Title: Lrrc32 – Transforming growth factor beta activator LRRC32 in Mus musculus

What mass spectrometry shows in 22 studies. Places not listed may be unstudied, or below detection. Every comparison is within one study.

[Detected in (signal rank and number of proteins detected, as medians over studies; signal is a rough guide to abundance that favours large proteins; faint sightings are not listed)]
pericytes — rank 1400 of 5000 (1 study)
bEnd.3 cells — rank 2100 of 5300 (2 studies, 2000 to 2200)
fibroblasts — rank 3100 of 7900 (1 study)
liver sinusoidal endothelial cells — rank 2800 of 6500 (1 study)
lymph node fibroblastic reticular cells — rank 1900 of 2800 (1 study)
kidney glomerulus — rank 4700 of 8800 (1 study)
lung — rank 4500 of 8000 (2 studies, 3500 to 5500)
spleen — rank 4500 of 6600 (1 study)
glomeruli — rank 6300 of 9700 (1 study)

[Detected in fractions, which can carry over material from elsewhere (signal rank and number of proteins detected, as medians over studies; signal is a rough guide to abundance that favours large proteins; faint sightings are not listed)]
dermal microvascular endothelial cells, extracellular vesicles — rank 440 of 3300 (1 study)
T-cell blasts, exosomes — rank 720 of 3500 (1 study)
small intestinal epithelial cells, membranes — rank 1000 of 6400 (1 study)
bone marrow, membranes — rank 1300 of 8900 (1 study)
T-cell blasts, T-cell immunological synaptosomes — rank 850 of 3300 (1 study)

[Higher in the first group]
cytoplasmic fraction of bone marrow cells from INR leukemic mice co-cultured with bone marrow endothelial cells | Compound 27 Elovl1 inhibitor (5 days) vs vehicle | 2-fold (n=3)
membrane fraction of bone marrow cells from INR leukemic mice co-cultured with bone marrow endothelial cells | Compound 27 Elovl1 inhibitor (7 days) vs vehicle | 1.8-fold (n=3)
isolated glomeruli from kidneys of mice | nephrin immunization vs PBS control | 8.5-fold (n=6)
isolated glomeruli of mice | anti-THSD7A IgG vs control IgG, in wild-type mice | 1.5-fold (n=7)
liver of mice | CDAHFD vs regular chow | quantified only in CDAHFD (n=6)

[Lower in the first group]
mouse CD8 T cells activated and expanded in culture for 8 days | SGC-0946 vs DMSO | 1.8-fold (n=4)
in vitro activated cytotoxic T lymphocytes from mouse, maintained in IL-2 | Usp30 knockout vs wild type, IL-2 maintained | 1.9-fold (n=4)
mouse embryonic fibroblasts and early iPSC colonies during reprogramming with Yamanaka factors | day 3 vs day 0 of reprogramming, CYLD-deficient | quantified only in KO day 0 (n=3)
back skin of adult mice | imiquimod with vehicle gel vs vehicle gel only | 2.4-fold (n=6)

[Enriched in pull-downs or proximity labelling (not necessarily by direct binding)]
streptavidin pull-downs of V5-FZD4-BioID from mouse bEnd.3 brain endothelial cells vs streptavidin pull-downs of GFP-BioID from mouse bEnd.3 brain endothelial cells | FZD4-BioID pull-down vs GFP-BioID pull-down | 2.8-fold (n=2)
streptavidin pull-downs from mouse MuTuDC dendritic cells expressing TurboID-IRAP | biotin added vs no biotin, after yeast cell uptake | quantified only in with biotin (n=4)

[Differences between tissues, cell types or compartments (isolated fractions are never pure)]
Mus musculus T-cell blasts | TIS vs parental cell lysate | 27-fold higher (n=3)
Mus musculus T-cell blasts | exosomes vs parental cell lysate | 8.3-fold higher (n=3)
Mus musculus T-cell blasts | exosomes vs parental cell lysate | 30-fold higher (n=3)